## Benzaldehyde dehydrogenase YfmT (yfmT), Bacillus subtilis [O06478]

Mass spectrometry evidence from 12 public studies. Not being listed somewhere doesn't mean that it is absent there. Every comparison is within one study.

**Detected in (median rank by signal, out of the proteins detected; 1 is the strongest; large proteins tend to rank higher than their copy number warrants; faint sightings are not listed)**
• pellicle biofilm	#130 of 2500 (1 study)
• spores	#350 of 1800 (1 study)
• cultured cells	#350 of 1700 (8 studies, middle half 160 to 470)
• spores and germinating cells	#850 of 1500 (1 study)

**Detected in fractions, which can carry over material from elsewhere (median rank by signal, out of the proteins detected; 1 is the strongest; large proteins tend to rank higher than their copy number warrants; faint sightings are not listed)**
• cultured cells, cytosol	#110 of 800 (1 study)
• cultured cells, soluble fraction	#250 of 1700 (1 study)

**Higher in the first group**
• Bacillus subtilis 168 cells grown in LB; transition phase vs late exponential phase, wild type: 2.7× (n=4)
• Bacillus subtilis 168 cells grown in LB; transition phase vs late exponential phase, ymcA deletion: 2.2× (n=4)
• Bacillus subtilis 168 cells grown in LB; transition phase vs late exponential phase, (p)ppGpp0 mutant: 1.6× (n=4)

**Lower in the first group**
• Bacillus subtilis cultures grown in LB medium at 37 °C; ymcA deletion vs wild type, before heat shock: 2.3× (n=3)
• Bacillus subtilis cultures grown in LB medium at 37 °C; ymcA deletion vs wild type, 60 min after shift to 54 °C: 4.9× (n=3)
• Bacillus subtilis 168 cells grown in LB; ymcA deletion vs wild type, late exponential phase: 4.2× (n=4)
• pellicle biofilm of Bacillus subtilis NCIB 3610; 20 h vs 8 h of biofilm growth: 3.5× (n=3)
• pellicle biofilm of Bacillus subtilis NCIB 3610; 32 h vs 8 h of biofilm growth: 5.7× (n=3)